Aedes aegypti 5567637, Uncharacterized protein

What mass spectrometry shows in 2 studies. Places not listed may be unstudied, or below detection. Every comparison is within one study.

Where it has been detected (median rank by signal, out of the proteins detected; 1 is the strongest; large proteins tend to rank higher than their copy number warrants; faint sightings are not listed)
- larva | rank 350 of 860 (1 study)
- embryo (Aedes aegypti with Wolbachia pipientis) | rank 420 of 1000 (1 study)
- testis (Aedes aegypti with Wolbachia pipientis) | rank 880 of 2400 (1 study)